Whole-cell proteome of Rhodococcus qingshengii strain A34 from a polyethylene degradation study [1-208 of 2086]

Rhodococcus qingshengii A34 is an actinobacterium isolated for its ability to break down polyethylene, one of the most common plastics. Cells from its cultures were lysed by bead beating, and the proteins were digested with trypsin and LysC and identified by LC-MS/MS against a protein database built from the strain's own genome. Cultures from the different growth conditions of the study are combined here, so this page describes the strain's proteome in general rather than its response to plastic.

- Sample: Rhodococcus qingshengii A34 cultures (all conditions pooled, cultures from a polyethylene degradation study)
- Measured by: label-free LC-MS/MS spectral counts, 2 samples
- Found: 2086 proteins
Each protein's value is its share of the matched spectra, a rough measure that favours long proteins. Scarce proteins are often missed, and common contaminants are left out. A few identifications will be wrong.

1. 1661425.20.peg.5075 – Translation elongation factor Tu: 0.82%
2. 1661425.20.peg.6600 – Heat shock protein 60 kDa family chaperone GroEL: 0.79%
3. 1661425.20.peg.1474 – SSU ribosomal protein S2p (SAe): 0.71%
4. 1661425.20.peg.5074 – Translation elongation factor G: 0.6%
5. 1661425.20.peg.864 – LSU ribosomal protein L5p (L11e): 0.59%
6. 1661425.20.peg.5045 – DNA-directed RNA polymerase beta' subunit (EC 2.7.7.6): 0.56%
7. 1661425.20.peg.2568 – Aconitate hydratase (EC 4.2.1.3) @ 2-methylisocitrate dehydratase (EC 4.2.1.99): 0.55%
8. 1661425.20.peg.6098 – Cell division initiation protein DivIVA: 0.53%
9. 1661425.20.peg.1475 – Translation elongation factor Ts: 0.52%
10. 1661425.20.peg.6466 – ATP synthase alpha chain (EC 3.6.3.14): 0.52%
11. 1661425.20.peg.2528 – NAD-dependent glyceraldehyde-3-phosphate dehydrogenase (EC 1.2.1.12): 0.5%
12. 1661425.20.peg.6468 – ATP synthase beta chain (EC 3.6.3.14): 0.5%
13. 1661425.20.peg.4303 – Chaperone protein DnaK: 0.5%
14. 1661425.20.peg.869 – SSU ribosomal protein S5p (S2e): 0.49%
15. 1661425.20.peg.5920 – Acyl-CoA carboxylase-like protein, carboxylase domain Tfu_1530.N / Acyl-CoA carboxylase-like protein, carboxyltransferase domain Tfu_1530.C: 0.48%
16. 1661425.20.peg.5031 – LSU ribosomal protein L10p (P0): 0.48%
17. 1661425.20.peg.914 – Heat shock protein 10 kDa family chaperone GroES: 0.43%
18. 1661425.20.peg.2156 – Peptidyl-prolyl cis-trans isomerase (EC 5.2.1.8): 0.43%
19. 1661425.20.peg.5029 – LSU ribosomal protein L1p (L10Ae): 0.42%
20. 1661425.20.peg.6467 – ATP synthase gamma chain (EC 3.6.3.14): 0.4%
21. 1661425.20.peg.859 – LSU ribosomal protein L29p (L35e): 0.4%
22. 1661425.20.peg.6454 – Transcription termination factor Rho: 0.39%
23. 1661425.20.peg.881 – DNA-directed RNA polymerase alpha subunit (EC 2.7.7.6): 0.39%
24. 1661425.20.peg.2273 – Phage shock protein A (IM30), suppresses sigma54-dependent transcription: 0.38%
25. 1661425.20.peg.5044 – DNA-directed RNA polymerase beta subunit (EC 2.7.7.6): 0.38%
26. 1661425.20.peg.1575 – Polyribonucleotide nucleotidyltransferase (EC 2.7.7.8): 0.37%
27. 1661425.20.peg.12 – Chaperone protein HtpG: 0.36%
28. 1661425.20.peg.854 – LSU ribosomal protein L2p (L8e): 0.36%
29. 1661425.20.peg.4733 – [Acyl-carrier-protein] acetyl transferase of FASI (EC 2.3.1.38) / Enoyl-[acyl-carrier-protein] reductase: 0.35%
30. 1661425.20.peg.882 – LSU ribosomal protein L17p: 0.35%
31. 1661425.20.peg.6452 – Threonine synthase (EC 4.2.3.1): 0.35%
32. 1661425.20.peg.2506 – Integration host factor MihF: 0.35%
33. 1661425.20.peg.1455 – LSU ribosomal protein L19p: 0.34%
34. 1661425.20.peg.925 – Inosine-5'-monophosphate dehydrogenase (EC 1.1.1.205) / CBS domain: 0.34%
35. 1661425.20.peg.851 – LSU ribosomal protein L3p (L3e): 0.34%
36. 1661425.20.peg.5966: 0.33%
37. 1661425.20.peg.2510 – S-adenosylmethionine synthetase (EC 2.5.1.6): 0.32%
38. 1661425.20.peg.871 – LSU ribosomal protein L15p (L27Ae): 0.32%
39. 1661425.20.peg.858 – LSU ribosomal protein L16p (L10e): 0.31%
40. 1661425.20.peg.1573 – SSU ribosomal protein S15p (S13e): 0.31%
41. 1661425.20.peg.767 – Fructose-1,6-bisphosphatase, GlpX type (EC 3.1.3.11): 0.31%
42. 1661425.20.peg.1101 – Biotin carboxylase of acetyl-CoA carboxylase (EC 6.3.4.14) / Biotin carboxyl carrier protein of acetyl-CoA carboxylase: 0.3%
43. 1661425.20.peg.6023 – Dihydrolipoamide acetyltransferase component of pyruvate dehydrogenase complex (EC 2.3.1.12): 0.3%
44. 1661425.20.peg.4669 – SSU ribosomal protein S1p: 0.29%
45. 1661425.20.peg.855 – SSU ribosomal protein S19p (S15e): 0.28%
46. 1661425.20.peg.564 – Succinyl-CoA ligase: 0.28%
47. 1661425.20.peg.2529 – Phosphoglycerate kinase (EC 2.7.2.3): 0.28%
48. 1661425.20.peg.2292 – Uncharacterized DUF349-containing protein SCO1511: 0.27%
49. 1661425.20.peg.4401 – Ferredoxin--NADP(+) reductase, actinobacterial (eukaryote-like) type (EC 1.18.1.2): 0.27%
50. 1661425.20.peg.4843 – Ribonuclease E (EC 3.1.26.12): 0.27%
51. 1661425.20.peg.2319 – Alkyl hydroperoxide reductase protein C (EC 1.11.1.15): 0.26%
52. 1661425.20.peg.896 – LSU ribosomal protein L13p (L13Ae): 0.26%
53. 1661425.20.peg.866 – SSU ribosomal protein S8p (S15Ae): 0.26%
54. 1661425.20.peg.5937: 0.26%
55. 1661425.20.peg.915 – Heat shock protein 60 kDa family chaperone GroEL: 0.25%
56. 1661425.20.peg.1372 – Electron transfer flavoprotein, alpha subunit: 0.24%
57. 1661425.20.peg.880 – SSU ribosomal protein S4p (S9e) @ SSU ribosomal protein S4p (S9e), zinc-independent: 0.24%
58. 1661425.20.peg.873 – Adenylate kinase (EC 2.7.4.3): 0.24%
59. 1661425.20.peg.4822 – Cell division trigger factor (EC 5.2.1.8): 0.24%
60. 1661425.20.peg.4224 – DNA protection during starvation protein: 0.23%
61. 1661425.20.peg.5028 – LSU ribosomal protein L11p (L12e): 0.23%
62. 1661425.20.peg.2403 – Pyridoxal 5'-phosphate synthase (glutamine hydrolyzing), synthase subunit (EC 4.3.3.6): 0.23%
63. 1661425.20.peg.7201 – putative cellulose-binding protein: 0.23%
64. 1661425.20.peg.1382 – Aspartyl-tRNA(Asn) amidotransferase subunit A (EC 6.3.5.6) @ Glutamyl-tRNA(Gln) amidotransferase subunit A (EC 6.3.5.7): 0.22%
65. 1661425.20.peg.4685 – Translation initiation factor 3: 0.22%
66. 1661425.20.peg.1982 – Seryl-tRNA synthetase (EC 6.1.1.11): 0.22%
67. 1661425.20.peg.1732 – Aspartate-semialdehyde dehydrogenase (EC 1.2.1.11): 0.22%
68. 1661425.20.peg.2637 – FIG00820327: hypothetical protein: 0.22%
69. 1661425.20.peg.6465 – ATP synthase delta chain (EC 3.6.3.14): 0.22%
70. 1661425.20.peg.4803 – Energy-dependent translational throttle protein EttA: 0.21%
71. 1661425.20.peg.5073 – SSU ribosomal protein S7p (S5e): 0.21%
72. 1661425.20.peg.4370 – Fructose-bisphosphate aldolase class II (EC 4.1.2.13): 0.21%
73. 1661425.20.peg.378 – Phosphoserine aminotransferase (EC 2.6.1.52): 0.21%
74. 1661425.20.peg.5412 – Inositol-1-phosphate synthase (EC 5.5.1.4): 0.21%
75. 1661425.20.peg.857 – SSU ribosomal protein S3p (S3e): 0.21%
76. 1661425.20.peg.1650 – Dipeptide ABC transporter, substrate-binding protein DppA (TC 3.A.1.5.2): 0.21%
77. 1661425.20.peg.795 – Fumarate hydratase class I (EC 4.2.1.2): 0.21%
78. 1661425.20.peg.5789 – Chaperone protein DnaJ: 0.21%
79. 1661425.20.peg.1477 – Ribosome recycling factor: 0.2%
80. 1661425.20.peg.6464 – ATP synthase F0 sector subunit b (EC 3.6.3.14): 0.2%
81. 1661425.20.peg.1398 – Ketol-acid reductoisomerase (NADP(+)) (EC 1.1.1.86): 0.2%
82. 1661425.20.peg.722 – FIG004853: possible toxin to DivIC: 0.2%
83. 1661425.20.peg.1561 – Translation initiation factor 2: 0.2%
84. 1661425.20.peg.1040 – Succinate dehydrogenase flavoprotein subunit (EC 1.3.5.1): 0.2%
85. 1661425.20.peg.4895 – ATP-dependent Clp protease, ATP-binding subunit ClpC: 0.2%
86. 1661425.20.peg.1001 – Isocitrate dehydrogenase: 0.2%
87. 1661425.20.peg.2601 – Inosine-5'-monophosphate dehydrogenase (EC 1.1.1.205) / CBS domain: 0.2%
88. 1661425.20.peg.2544 – Transaldolase (EC 2.2.1.2): 0.19%
89. 1661425.20.peg.2728 – Malate synthase G (EC 2.3.3.9): 0.19%
90. 1661425.20.peg.2164 – DNA gyrase subunit B (EC 5.99.1.3): 0.19%
91. 1661425.20.peg.739 – Cystathionine beta-synthase (EC 4.2.1.22): 0.19%
92. 1661425.20.peg.1111 – Acetyl-coenzyme A carboxyl transferase alpha chain (EC 6.4.1.2) / Acetyl-coenzyme A carboxyl transferase beta chain (EC 6.4.1.2): 0.19%
93. 1661425.20.peg.875 – Translation initiation factor 1: 0.19%
94. 1661425.20.peg.690 – Ribose-phosphate pyrophosphokinase (EC 2.7.6.1): 0.19%
95. 1661425.20.peg.2545 – Transketolase (EC 2.2.1.1): 0.19%
96. 1661425.20.peg.1039 – Succinate dehydrogenase iron-sulfur protein (EC 1.3.5.1): 0.18%
97. 1661425.20.peg.867 – LSU ribosomal protein L6p (L9e): 0.18%
98. 1661425.20.peg.1440 – Signal recognition particle protein Ffh: 0.18%
99. 1661425.20.peg.816 – GTP-binding protein TypA/BipA: 0.18%
100. 1661425.20.peg.5757 – Glycyl-tRNA synthetase (EC 6.1.1.14): 0.18%
101. 1661425.20.peg.755 – Serine hydroxymethyltransferase (EC 2.1.2.1): 0.18%
102. 1661425.20.peg.878 – SSU ribosomal protein S13p (S18e): 0.18%
103. 1661425.20.peg.2048 – Conserved membrane protein in copper uptake, YcnI: 0.18%
104. 1661425.20.peg.1971 – 3-ketoacyl-CoA thiolase (EC 2.3.1.16) @ Acetyl-CoA acetyltransferase (EC 2.3.1.9): 0.18%
105. 1661425.20.peg.1532 – Malate:quinone oxidoreductase (EC 1.1.5.4): 0.18%
106. 1661425.20.peg.176 – Thiosulfate sulfurtransferase, rhodanese (EC 2.8.1.1): 0.18%
107. 1661425.20.peg.6064 – 2-keto-3-deoxy-D-arabino-heptulosonate-7-phosphate synthase II (EC 2.5.1.54): 0.18%
108. 1661425.20.peg.2501 – Carbamoyl-phosphate synthase small chain (EC 6.3.5.5): 0.18%
109. 1661425.20.peg.5398 – Single-stranded DNA-binding protein: 0.17%
110. 1661425.20.peg.860 – SSU ribosomal protein S17p (S11e): 0.17%
111. 1661425.20.peg.384 – Peptidylprolyl isomerase, FKBP-type (EC 5.2.1.8): 0.17%
112. 1661425.20.peg.1736 – 2-isopropylmalate synthase (EC 2.3.3.13): 0.17%
113. 1661425.20.peg.1371 – Electron transfer flavoprotein, beta subunit: 0.17%
114. 1661425.20.peg.850 – SSU ribosomal protein S10p (S20e): 0.17%
115. 1661425.20.peg.4851 – L-ectoine synthase (EC 4.2.1.108): 0.17%
116. 1661425.20.peg.3032 – Putative hydrolase: 0.17%
117. 1661425.20.peg.5027 – Transcription antitermination protein NusG: 0.17%
118. 1661425.20.peg.2502 – Carbamoyl-phosphate synthase large chain (EC 6.3.5.5): 0.17%
119. 1661425.20.peg.614 – hypothetical protein: 0.16%
120. 1661425.20.peg.5706 – FIG137478: Hypothetical protein: 0.16%
121. 1661425.20.peg.2331 – Iron-dependent repressor IdeR/DtxR: 0.16%
122. 1661425.20.peg.5554 – Isocitrate lyase (EC 4.1.3.1): 0.16%
123. 1661425.20.peg.1153 – Protein translocase subunit SecA: 0.16%
124. 1661425.20.peg.2085: 0.16%
125. 1661425.20.peg.6271 – Branched-chain amino acid dehydrogenase [deaminating] (EC 1.4.1.9)(EC 1.4.1.23): 0.16%
126. 1661425.20.peg.2772 – CTP synthase (EC 6.3.4.2): 0.16%
127. 1661425.20.peg.720 – Enolase (EC 4.2.1.11): 0.15%
128. 1661425.20.peg.2341 – probable RNA helicase: 0.15%
129. 1661425.20.peg.2318 – Alkyl hydroperoxide reductase AhpD (EC 1.11.1.15): 0.15%
130. 1661425.20.peg.1688 – LporfX: 0.15%
131. 1661425.20.peg.2766 – LSU rRNA pseudouridine(2605) synthase (EC 5.4.99.22): 0.15%
132. 1661425.20.peg.1544 – Prolyl-tRNA synthetase (EC 6.1.1.15), bacterial type: 0.15%
133. 1661425.20.peg.4702 – Argininosuccinate synthase (EC 6.3.4.5): 0.15%
134. 1661425.20.peg.2397 – Threonyl-tRNA synthetase (EC 6.1.1.3): 0.14%
135. 1661425.20.peg.6418 – Methylmalonate-semialdehyde dehydrogenase (EC 1.2.1.27): 0.14%
136. 1661425.20.peg.691 – N-acetylglucosamine-1-phosphate uridyltransferase (EC 2.7.7.23) / Glucosamine-1-phosphate N-acetyltransferase (EC 2.3.1.157): 0.14%
137. 1661425.20.peg.2746 – Novel pyridoxal kinase, thiD family (EC 2.7.1.35): 0.14%
138. 1661425.20.peg.745 – Transcription elongation factor GreA: 0.14%
139. 1661425.20.peg.4763 – NADP-specific glutamate dehydrogenase (EC 1.4.1.4): 0.14%
140. 1661425.20.peg.2530 – Triosephosphate isomerase (EC 5.3.1.1): 0.14%
141. 1661425.20.peg.1703 – Catalase KatE (EC 1.11.1.6): 0.14%
142. 1661425.20.peg.1424 – Pyruvate carboxylase (EC 6.4.1.1): 0.14%
143. 1661425.20.peg.5399 – SSU ribosomal protein S6p: 0.14%
144. 1661425.20.peg.994 – Methenyltetrahydrofolate cyclohydrolase (EC 3.5.4.9) / Methylenetetrahydrofolate dehydrogenase (NADP+) (EC 1.5.1.5): 0.14%
145. 1661425.20.peg.2921 – Phosphoenolpyruvate carboxykinase: 0.13%
146. 1661425.20.peg.1363 – Methyltransferase Rv3038c, type 11: 0.13%
147. 1661425.20.peg.2555 – Iron-sulfur cluster assembly protein SufB: 0.13%
148. 1661425.20.peg.1399 – D-3-phosphoglycerate dehydrogenase (EC 1.1.1.95): 0.13%
149. 1661425.20.peg.2605 – ATP-dependent RNA helicase: 0.13%
150. 1661425.20.peg.2557 – Iron-sulfur cluster assembly ATPase protein SufC: 0.13%
151. 1661425.20.peg.4823 – ATP-dependent Clp protease proteolytic subunit ClpP (EC 3.4.21.92): 0.13%
152. 1661425.20.peg.5600 – Phosphoglycerate mutase (EC 5.4.2.11): 0.13%
153. 1661425.20.peg.1668 – cAMP-binding proteins - catabolite gene activator and regulatory subunit of cAMP-dependent protein kinases: 0.13%
154. 1661425.20.peg.1442 – SSU ribosomal protein S16p: 0.13%
155. 1661425.20.peg.737 – 3-ketoacyl-CoA thiolase (EC 2.3.1.16) @ Acetyl-CoA acetyltransferase (EC 2.3.1.9): 0.13%
156. 1661425.20.peg.930 – GMP synthase [glutamine-hydrolyzing], amidotransferase subunit (EC 6.3.5.2) / GMP synthase [glutamine-hydrolyzing], ATP pyrophosphatase subunit (EC 6.3.5.2): 0.13%
157. 1661425.20.peg.584 – Monoamine/putrescine oxidase (EC 1.4.3.10): 0.13%
158. 1661425.20.peg.1687: 0.13%
159. 1661425.20.peg.5713 – Alkyl hydroperoxide reductase subunit C-like protein: 0.13%
160. 1661425.20.peg.2515 – Methionyl-tRNA formyltransferase (EC 2.1.2.9): 0.13%
161. 1661425.20.peg.4647 – Pyruvate kinase (EC 2.7.1.40): 0.13%
162. 1661425.20.peg.1059 – NAD(P)H quinone reductase LpdA (EC 1.6.5.2): 0.13%
163. 1661425.20.peg.7323 – 3-ketoacyl-CoA thiolase (EC 2.3.1.16) @ Acetyl-CoA acetyltransferase (EC 2.3.1.9): 0.13%
164. 1661425.20.peg.563 – Succinyl-CoA ligase: 0.13%
165. 1661425.20.peg.2984 – Adenylosuccinate lyase (EC 4.3.2.2) @ SAICAR lyase (EC 4.3.2.2): 0.13%
166. 1661425.20.peg.155 – Phosphoribosylformylglycinamidine synthase, synthetase subunit (EC 6.3.5.3): 0.13%
167. 1661425.20.peg.1482 – 23S rRNA (adenine(2503)-C(2))-methyltransferase @ tRNA (adenine(37)-C(2))-methyltransferase (EC 2.1.1.192): 0.13%
168. 1661425.20.peg.1388 – Aspartyl-tRNA(Asn) amidotransferase subunit B (EC 6.3.5.6) @ Glutamyl-tRNA(Gln) amidotransferase subunit B (EC 6.3.5.7): 0.13%
169. 1661425.20.peg.1158 – Flavodoxin reductases (ferredoxin-NADPH reductases) family 1: 0.13%
170. 1661425.20.peg.1910 – hypothetical protein: 0.12%
171. 1661425.20.peg.2482 – Alanyl-tRNA synthetase (EC 6.1.1.7): 0.12%
172. 1661425.20.peg.6458 – Threonylcarbamoyl-AMP synthase (EC 2.7.7.87): 0.12%
173. 1661425.20.peg.5396 – LSU ribosomal protein L9p: 0.12%
174. 1661425.20.peg.2516 – 16S rRNA (cytosine(967)-C(5))-methyltransferase (EC 2.1.1.176): 0.12%
175. 1661425.20.peg.4305 – Chaperone protein DnaJ: 0.12%
176. 1661425.20.peg.294 – 2-keto-3-deoxy-D-arabino-heptulosonate-7-phosphate synthase I alpha (EC 2.5.1.54): 0.12%
177. 1661425.20.peg.926 – Inosine-5'-monophosphate dehydrogenase, catalytic domain (EC 1.1.1.205): 0.12%
178. 1661425.20.peg.3375 – Urocanate hydratase (EC 4.2.1.49): 0.12%
179. 1661425.20.peg.6828 – Putative helicase: 0.12%
180. 1661425.20.peg.2133 – Glutamate synthase: 0.12%
181. 1661425.20.peg.2352 – hypothetical protein: 0.12%
182. 1661425.20.peg.4916 – Cell division-associated, ATP-dependent zinc metalloprotease FtsH: 0.12%
183. 1661425.20.peg.1911 – AAA family ATPase Cdc48: 0.12%
184. 1661425.20.peg.2264 – Ribonuclease J2 (endoribonuclease in RNA processing): 0.12%
185. 1661425.20.peg.748 – Mycothiol S-conjugate amidase Mca: 0.12%
186. 1661425.20.peg.1559 – Transcription termination protein NusA: 0.12%
187. 1661425.20.peg.559 – Chorismate mutase I (EC 5.4.99.5): 0.12%
188. 1661425.20.peg.1146 – Adenosylhomocysteinase (EC 3.3.1.1): 0.12%
189. 1661425.20.peg.6025 – Cytosol aminopeptidase PepA (EC 3.4.11.1): 0.12%
190. 1661425.20.peg.689 – hypothetical protein: 0.12%
191. 1661425.20.peg.838 – Putative esterase: 0.12%
192. 1661425.20.peg.4860 – Gamma-glutamyl phosphate reductase (EC 1.2.1.41): 0.12%
193. 1661425.20.peg.1403 – Glutamyl-tRNA synthetase (EC 6.1.1.17) @ Glutamyl-tRNA(Gln) synthetase (EC 6.1.1.24): 0.12%
194. 1661425.20.peg.5669 – Glutamine synthetase type I (EC 6.3.1.2): 0.12%
195. 1661425.20.peg.3244 – 23S rRNA (guanosine(2251)-2'-O)-methyltransferase (EC 2.1.1.185): 0.12%
196. 1661425.20.peg.2521 – 3,4-dihydroxy-2-butanone 4-phosphate synthase (EC 4.1.99.12) / GTP cyclohydrolase II (EC 3.5.4.25): 0.11%
197. 1661425.20.peg.4349 – Chaperone protein ClpB (ATP-dependent unfoldase): 0.11%
198. 1661425.20.peg.2604 – 6-phosphogluconate dehydrogenase, decarboxylating (EC 1.1.1.44): 0.11%
199. 1661425.20.peg.6089 – UDP-N-acetylglucosamine--N-acetylmuramyl-(pentapeptide) pyrophosphoryl-undecaprenol N-acetylglucosamine transferase (EC 2.4.1.227): 0.11%
200. 1661425.20.peg.5147 – Methylcrotonyl-CoA carboxylase carboxyl transferase subunit (EC 6.4.1.4): 0.11%
201. 1661425.20.peg.897 – SSU ribosomal protein S9p (S16e): 0.11%
202. 1661425.20.peg.2163 – DNA gyrase subunit A (EC 5.99.1.3): 0.11%
203. 1661425.20.peg.359: 0.11%
204. 1661425.20.peg.852 – LSU ribosomal protein L4p (L1e): 0.11%
205. 1661425.20.peg.1453 – Transcription accessory protein (S1 RNA-binding domain): 0.11%
206. 1661425.20.peg.1396 – Acetolactate synthase large subunit (EC 2.2.1.6): 0.11%
207. 1661425.20.peg.1733 – Aspartokinase (EC 2.7.2.4): 0.11%
208. 1661425.20.peg.1564 – Ribosome-binding factor A: 0.11%

Values are each protein's share of the total protein signal, not absolute amounts. The most abundant proteins are the translation machinery (elongation factors Tu, G and Ts and many ribosomal proteins), the chaperones GroEL, GroES, DnaK and HtpG, and ATP synthase subunits, as expected for growing bacterial cells. Acyl-CoA carboxylase subunits and a type I fatty acid synthase component also rank high, in keeping with the heavy lipid and mycolic acid synthesis of Rhodococcus. Some entries carry only automated or missing annotations because names come from the strain's genome annotation.